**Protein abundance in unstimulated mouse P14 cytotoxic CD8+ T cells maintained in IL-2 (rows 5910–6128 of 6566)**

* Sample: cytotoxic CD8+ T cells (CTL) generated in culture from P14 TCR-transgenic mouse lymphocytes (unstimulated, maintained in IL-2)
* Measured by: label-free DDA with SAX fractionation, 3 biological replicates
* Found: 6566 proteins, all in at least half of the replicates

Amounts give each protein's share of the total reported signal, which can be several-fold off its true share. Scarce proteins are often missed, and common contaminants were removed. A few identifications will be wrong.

* Atf1, Cyclic AMP-dependent transcription factor ATF-1 [0.97 ppm]
* Tgfbr1, TGF-beta receptor type-1 [0.97 ppm]
* Cep120, Centrosomal protein of 120 kDa [0.97 ppm]
* Fcsk, L-fucose kinase [0.97 ppm]
* Slc27a4, Long-chain fatty acid transport protein 4 [0.97 ppm]
* Anxa3, Annexin A3 [0.96 ppm]
* B3GNT2, N-acetyllactosaminide beta-1,3-N-acetylglucosaminyltransferase 2 [0.96 ppm, detected in 2 of 3]
* Med7, Mediator of RNA polymerase II transcription subunit 7 [0.96 ppm, detected in 2 of 3]
* Tasor2, Protein TASOR 2 [0.96 ppm, detected in 2 of 3]
* Cldnd1, Claudin domain-containing protein 1 [0.96 ppm]
* Trmt44, Probable tRNA (uracil-O(2)-)-methyltransferase [0.96 ppm]
* Tcf3, Transcription factor E2-alpha [0.96 ppm, detected in 2 of 3]
* Tmem237, Transmembrane protein 237 [0.95 ppm]
* Pop5, Ribonuclease P/MRP protein subunit POP5 [0.95 ppm]
* Tpk1, Thiamine pyrophosphokinase 1 [0.95 ppm]
* Gtpbp6, Putative GTP-binding protein 6 [0.95 ppm, detected in 2 of 3]
* Cdk5rap1, Mitochondrial tRNA methylthiotransferase CDK5RAP1 [0.95 ppm]
* Kctd20, BTB/POZ domain-containing protein KCTD20 [0.95 ppm, detected in 2 of 3]
* Pnisr, Arginine/serine-rich protein PNISR [0.95 ppm]
* Gpr108, Protein GPR108 [0.95 ppm, detected in 2 of 3]
* Sin3b, Paired amphipathic helix protein Sin3b [0.95 ppm]
* Ska1, SKA complex subunit 1 [0.95 ppm, detected in 2 of 3]
* Pip4p1, Type 1 phosphatidylinositol 4,5-bisphosphate 4-phosphatase [0.94 ppm]
* Dcaf11, DDB1- and CUL4-associated factor 11 [0.94 ppm]
* Tent2, Poly(A) RNA polymerase GLD2 [0.94 ppm]
* Pagr1a, PAXIP1-associated glutamate-rich protein 1A [0.94 ppm, detected in 2 of 3]
* Llgl1, Lethal(2) giant larvae protein homolog 1 [0.94 ppm]
* Fkrp, Ribitol 5-phosphate transferase FKRP [0.94 ppm]
* Ogg1, N-glycosylase/DNA lyase [0.94 ppm]
* Poglut1, Protein O-glucosyltransferase 1 [0.94 ppm]
* Ssbp1, Single-stranded DNA-binding protein, mitochondrial [0.93 ppm]
* Abcg3, ATP-binding cassette sub-family G member 3 [0.93 ppm]
* Pcgf5, Polycomb group RING finger protein 5 [0.93 ppm, detected in 2 of 3]
* Rnf121, E3 ubiquitin ligase Rnf121 [0.93 ppm]
* Arxes2/Arxes1, Adipocyte-related X-chromosome expressed sequence 2 [0.93 ppm]
* Lats1, Serine/threonine-protein kinase LATS1 [0.93 ppm]
* Rrp15, RRP15-like protein [0.92 ppm, detected in 2 of 3]
* Tlk1, Serine/threonine-protein kinase tousled-like 1 [0.92 ppm]
* Bmi1, Polycomb complex protein BMI-1 [0.92 ppm]
* Bclaf3, BCLAF1 and THRAP3 family member 3 [0.92 ppm]
* Ice1, Little elongation complex subunit 1 [0.92 ppm]
* Snrnp35, U11/U12 small nuclear ribonucleoprotein 35 kDa protein [0.92 ppm]
* Sema7a, Semaphorin-7A [0.92 ppm, detected in 2 of 3]
* Tmem94, Transmembrane protein 94 [0.91 ppm]
* Cdc37l1, Hsp90 co-chaperone Cdc37-like 1 [0.91 ppm]
* Evc2, Limbin [0.91 ppm, detected in 2 of 3]
* Q8C3W1, Uncharacterized protein C1orf198 homolog [0.9 ppm]
* Ndufaf5, Arginine-hydroxylase NDUFAF5, mitochondrial [0.9 ppm, detected in 2 of 3]
* Slx4ip, Protein SLX4IP [0.9 ppm]
* Abcb10, ATP-binding cassette sub-family B member 10, mitochondrial [0.9 ppm, detected in 2 of 3]
* Ccdc59, Thyroid transcription factor 1-associated protein 26 [0.9 ppm]
* Znf574, Zinc finger protein 574 [0.9 ppm]
* Dzip3, E3 ubiquitin-protein ligase DZIP3 [0.89 ppm]
* Jmjd7, Bifunctional peptidase and (3S)-lysyl hydroxylase Jmjd7 [0.89 ppm]
* Sapcd2, Suppressor APC domain-containing protein 2 [0.89 ppm, detected in 2 of 3]
* Oxnad1, Oxidoreductase NAD-binding domain-containing protein 1 [0.89 ppm]
* Haghl, Hydroxyacylglutathione hydrolase-like protein [0.89 ppm, detected in 2 of 3]
* Cox10, Protoheme IX farnesyltransferase, mitochondrial [0.88 ppm, detected in 2 of 3]
* Slc39a10, Zinc transporter ZIP10 [0.88 ppm]
* Mastl, Serine/threonine-protein kinase greatwall [0.88 ppm]
* Cinp, Cyclin-dependent kinase 2-interacting protein [0.88 ppm, detected in 2 of 3]
* Smpdl3a, Cyclic GMP-AMP phosphodiesterase SMPDL3A [0.88 ppm]
* Flvcr1, Choline/ethanolamine transporter FLVCR1 [0.87 ppm]
* Twsg1, Twisted gastrulation protein homolog 1 [0.87 ppm]
* Hmgcr, 3-hydroxy-3-methylglutaryl-coenzyme A reductase [0.87 ppm]
* Icam2, Intercellular adhesion molecule 2 [0.87 ppm]
* Tmem260, Protein O-mannosyl-transferase TMEM260 [0.87 ppm, detected in 2 of 3]
* Mthfs, 5-formyltetrahydrofolate cyclo-ligase [0.87 ppm]
* Mfn2, Mitofusin-2 [0.87 ppm]
* Adnp2, Activity-dependent neuroprotector homeobox protein 2 [0.87 ppm]
* Dnajb5, DnaJ homolog subfamily B member 5 [0.87 ppm]
* Top3a, DNA topoisomerase 3-alpha [0.87 ppm]
* Slc30a9, Proton-coupled zinc antiporter SLC30A9, mitochondrial [0.87 ppm]
* Slc12a9, Solute carrier family 12 member 9 [0.87 ppm]
* Lipt2, Octanoyl-[acyl-carrier-protein]:protein N-octanoyltransferase LIPT2, mitochondrial [0.87 ppm]
* B4galnt4, N-acetyl-beta-glucosaminyl-glycoprotein 4-beta-N-acetylgalactosaminyltransferase 1 [0.87 ppm]
* Fbxl20, F-box/LRR-repeat protein 20 [0.86 ppm]
* Exd2, Exonuclease 3'-5' domain-containing protein 2 [0.86 ppm]
* Asph, Aspartyl/asparaginyl beta-hydroxylase [0.86 ppm]
* Nat9, Alpha/beta-tubulin-N-acetyltransferase 9 [0.86 ppm]
* Erlin1, Erlin-1 [0.86 ppm]
* Dhdh, Trans-1,2-dihydrobenzene-1,2-diol dehydrogenase [0.86 ppm]
* Ppp1r15b, Protein phosphatase 1 regulatory subunit 15B [0.85 ppm]
* Shprh, E3 ubiquitin-protein ligase SHPRH [0.85 ppm, detected in 2 of 3]
* Prorp, Mitochondrial ribonuclease P catalytic subunit [0.85 ppm]
* Tfpt, TCF3 fusion partner homolog [0.85 ppm]
* Zc3h12a, Endoribonuclease ZC3H12A [0.85 ppm]
* Tmc8, Transmembrane channel-like protein 8 [0.85 ppm]
* Btbd1, BTB/POZ domain-containing protein 1 [0.85 ppm, detected in 2 of 3]
* Lmtk2, Serine/threonine-protein kinase LMTK2 [0.85 ppm]
* Cramp1, Protein cramped-like [0.85 ppm]
* Prxl2a, Peroxiredoxin-like 2A [0.84 ppm]
* Tnfrsf10b, Tumor necrosis factor receptor superfamily member 10B [0.84 ppm, detected in 2 of 3]
* Sufu, Suppressor of fused homolog [0.84 ppm]
* Rad51b, DNA repair protein RAD51 homolog 2 [0.84 ppm]
* Map2k5, Dual specificity mitogen-activated protein kinase kinase 5 [0.84 ppm, detected in 2 of 3]
* Slc33a1, Acetyl-coenzyme A transporter 1 [0.84 ppm, detected in 2 of 3]
* Ppp1r35, Protein phosphatase 1 regulatory subunit 35 [0.84 ppm, detected in 2 of 3]
* Cep170b, Centrosomal protein of 170 kDa protein B [0.84 ppm]
* Sirt6, NAD-dependent protein deacylase sirtuin-6 [0.84 ppm, detected in 2 of 3]
* Mtnd1, NADH-ubiquinone oxidoreductase chain 1 [0.83 ppm, detected in 2 of 3]
* Zc3h12d, Probable ribonuclease ZC3H12D [0.83 ppm, detected in 2 of 3]
* Il17ra, Interleukin-17 receptor A [0.83 ppm, detected in 2 of 3]
* Pcgf6, Polycomb group RING finger protein 6 [0.83 ppm]
* Adat1, tRNA-specific adenosine deaminase 1 [0.83 ppm]
* Taf1, Transcription initiation factor TFIID subunit 1 [0.83 ppm]
* Prdm10, PR domain zinc finger protein 10 [0.83 ppm]
* Prr14l, Proline rich 14-like [0.83 ppm, detected in 2 of 3]
* S100pbp, S100P-binding protein [0.82 ppm]
* Cpeb4, Cytoplasmic polyadenylation element-binding protein 4 [0.82 ppm]
* Ss18l2, SS18-like protein 2 [0.82 ppm]
* Trio, Triple functional domain protein [0.82 ppm]
* Sergef, Secretion-regulating guanine nucleotide exchange factor [0.82 ppm, detected in 2 of 3]
* Mast2, Microtubule-associated serine/threonine-protein kinase 2 [0.82 ppm]
* As3mt, Arsenite methyltransferase [0.82 ppm, detected in 2 of 3]
* Ppp1r13l, RelA-associated inhibitor [0.82 ppm]
* Trim11, E3 ubiquitin-protein ligase TRIM11 [0.82 ppm]
* Stxbp1, Syntaxin-binding protein 1 [0.82 ppm]
* Tm2d2, TM2 domain-containing protein 2 [0.81 ppm, detected in 2 of 3]
* Med12l, Mediator of RNA polymerase II transcription subunit 12-like protein [0.81 ppm, detected in 2 of 3]
* Zbed6, Zinc finger BED domain-containing protein 6 [0.81 ppm]
* Zbtb33, Transcriptional regulator Kaiso [0.81 ppm]
* Cdkn1b, Cyclin-dependent kinase inhibitor 1B [0.81 ppm]
* Zzz3, ZZ-type zinc finger-containing protein 3 [0.81 ppm]
* Cox11, Cytochrome c oxidase assembly protein COX11, mitochondrial [0.81 ppm, detected in 2 of 3]
* Meak7, MTOR-associated protein MEAK7 [0.8 ppm]
* Aamdc, Mth938 domain-containing protein [0.79 ppm]
* Adarb1, Double-stranded RNA-specific editase 1 [0.79 ppm]
* Zer1, Protein zer-1 homolog [0.79 ppm]
* Q9CQ90, Uncharacterized protein C9orf85 homolog [0.79 ppm, detected in 2 of 3]
* Tmem263, Transmembrane protein 263 [0.79 ppm, detected in 2 of 3]
* Nck2, Cytoplasmic protein NCK2 [0.79 ppm, detected in 2 of 3]
* Klhl20, Kelch-like protein 20 [0.79 ppm]
* Nsun4, 5-cytosine rRNA methyltransferase NSUN4 [0.79 ppm]
* Maf1, Repressor of RNA polymerase III transcription MAF1 homolog [0.79 ppm, detected in 2 of 3]
* Dxo, Decapping and exoribonuclease protein [0.79 ppm, detected in 2 of 3]
* Carnmt1, Carnosine N-methyltransferase [0.79 ppm, detected in 2 of 3]
* Bola3, BolA-like protein 3 [0.79 ppm, detected in 2 of 3]
* Yif1a, Protein YIF1A [0.79 ppm]
* Mllt10, Protein AF-10 [0.78 ppm]
* Ubn1, Ubinuclein-1 [0.78 ppm]
* Mctp2, Multiple C2 and transmembrane domain-containing protein 2 [0.78 ppm]
* Znf451, E3 SUMO-protein ligase ZNF451 [0.78 ppm, detected in 2 of 3]
* Serinc3, Serine incorporator 3 [0.78 ppm]
* Tmem192, Transmembrane protein 192 [0.78 ppm, detected in 2 of 3]
* Ptpn3, Tyrosine-protein phosphatase non-receptor type 3 [0.78 ppm]
* Ing2, Inhibitor of growth protein 2 [0.77 ppm]
* Dpagt1, UDP-N-acetylglucosamine--dolichyl-phosphate N-acetylglucosaminephosphotransferase [0.77 ppm]
* Tsen2, tRNA-splicing endonuclease subunit Sen2 [0.77 ppm, detected in 2 of 3]
* Mier3, Mesoderm induction early response protein 3 [0.77 ppm, detected in 2 of 3]
* Selenon, Selenoprotein N [0.77 ppm]
* Bnip3l, BCL2/adenovirus E1B 19 kDa protein-interacting protein 3-like [0.77 ppm]
* Bltp2, Bridge-like lipid transfer protein family member 2 [0.76 ppm]
* Tor3a, Torsin-3A [0.76 ppm]
* Cep63, Centrosomal protein of 63 kDa [0.76 ppm]
* Dnajc19, Mitochondrial import inner membrane translocase subunit TIM14 [0.76 ppm]
* Eif2ak4, eIF-2-alpha kinase GCN2 [0.76 ppm, detected in 2 of 3]
* Nek4, Serine/threonine-protein kinase Nek4 [0.76 ppm]
* Dapk3, Death-associated protein kinase 3 [0.76 ppm, detected in 2 of 3]
* Rab23, Ras-related protein Rab-23 [0.76 ppm, detected in 2 of 3]
* Renbp, N-acylglucosamine 2-epimerase [0.76 ppm, detected in 2 of 3]
* Chmp2b, Charged multivesicular body protein 2b [0.75 ppm]
* Atp5mj, ATP synthase F(0) complex subunit j, mitochondrial [0.75 ppm]
* Opa3, Optic atrophy 3 protein homolog [0.75 ppm, detected in 2 of 3]
* Reep3, Receptor expression-enhancing protein 3 [0.75 ppm, detected in 2 of 3]
* Kxd1, KxDL motif-containing protein 1 [0.75 ppm, detected in 2 of 3]
* Retreg2, Reticulophagy regulator 2 [0.75 ppm]
* Batf3, Basic leucine zipper transcriptional factor ATF-like 3 [0.75 ppm]
* Zfx, Zinc finger X-chromosomal protein [0.75 ppm]
* Tet2, Methylcytosine dioxygenase TET2 [0.75 ppm, detected in 2 of 3]
* Lgmn, Legumain [0.75 ppm, detected in 2 of 3]
* Nek6, Serine/threonine-protein kinase Nek6 [0.74 ppm]
* Rnf25, E3 ubiquitin-protein ligase RNF25 [0.74 ppm, detected in 2 of 3]
* Casp9, Caspase-9 [0.74 ppm, detected in 2 of 3]
* Fars2, Phenylalanine--tRNA ligase, mitochondrial [0.74 ppm]
* Nbr1, Next to BRCA1 gene 1 protein [0.74 ppm]
* Esrra, Steroid hormone receptor ERR1 [0.74 ppm]
* Dcaf15, DDB1- and CUL4-associated factor 15 [0.73 ppm, detected in 2 of 3]
* Tmem179b, Transmembrane protein 179B [0.73 ppm]
* Acox1, Peroxisomal acyl-coenzyme A oxidase 1 [0.73 ppm]
* Dusp6/Dusp7, Dual specificity protein phosphatase 6 [0.73 ppm, detected in 2 of 3]
* Qsox1, Sulfhydryl oxidase 1 [0.73 ppm]
* Mterf2, Transcription termination factor 2, mitochondrial [0.73 ppm]
* Slc9a8, Sodium/hydrogen exchanger 8 [0.73 ppm]
* Repin1, DNA-binding protein REPIN1 [0.73 ppm]
* Fez2, Fasciculation and elongation protein zeta-2 [0.73 ppm, detected in 2 of 3]
* Rdh13, Retinol dehydrogenase 13 [0.72 ppm]
* Mtfr2, Mitochondrial fission regulator 2 [0.72 ppm, detected in 2 of 3]
* Ap4s1, AP-4 complex subunit sigma-1 [0.72 ppm]
* Ift27, Intraflagellar transport protein 27 homolog [0.72 ppm]
* Mrpl51, Large ribosomal subunit protein mL51 [0.72 ppm, detected in 2 of 3]
* Map3k1, Mitogen-activated protein kinase kinase kinase 1 [0.72 ppm, detected in 2 of 3]
* Q99KU6, Bombesin receptor-activated protein C6orf89 homolog [0.71 ppm, detected in 2 of 3]
* Sccpdh, Saccharopine dehydrogenase-like oxidoreductase [0.71 ppm]
* Bcs1l, Mitochondrial chaperone BCS1 [0.71 ppm]
* Ghdc, GH3 domain-containing protein [0.71 ppm]
* Ckap4, Cytoskeleton-associated protein 4 [0.71 ppm]
* Mcm8, DNA helicase MCM8 [0.71 ppm, detected in 2 of 3]
* Plekhb2, Pleckstrin homology domain-containing family B member 2 [0.71 ppm, detected in 2 of 3]
* Cd96, T-cell surface protein tactile [0.71 ppm, detected in 2 of 3]
* Pan2, PAN2-PAN3 deadenylation complex catalytic subunit Pan2 [0.71 ppm, detected in 2 of 3]
* Tmc6, Transmembrane channel-like protein 6 [0.7 ppm]
* Erc2, ERC protein 2 [0.7 ppm, detected in 2 of 3]
* Ap5b1, AP-5 complex subunit beta-1 [0.7 ppm]
* Sft2d3, Vesicle transport protein SFT2C [0.7 ppm]
* Rnf10, E3 ubiquitin-protein ligase RNF10 [0.7 ppm]
* Tsc1, Hamartin [0.7 ppm]
* Hmg20b, SWI/SNF-related matrix-associated actin-dependent regulator of chromatin subfamily E member 1-related [0.7 ppm, detected in 2 of 3]
* Znf219, Zinc finger protein 219 [0.7 ppm]
* Cutc, Copper homeostasis protein cutC homolog [0.7 ppm, detected in 2 of 3]
* Acvrl1, Activin receptor type-1-like [0.69 ppm]
* Zmym3, Zinc finger MYM-type protein 3 [0.69 ppm]
* Ric1, Guanine nucleotide exchange factor subunit RIC1 [0.69 ppm]
* Psen2, Presenilin-2 [0.69 ppm]
* Macrod1, ADP-ribose glycohydrolase MACROD1 [0.69 ppm]
* Mtm1, Myotubularin [0.69 ppm]
* Jagn1, Protein jagunal homolog 1 [0.69 ppm]
* Exoc6b, Exocyst complex component 6B [0.69 ppm, detected in 2 of 3]
* Mrm3, rRNA methyltransferase 3, mitochondrial [0.68 ppm]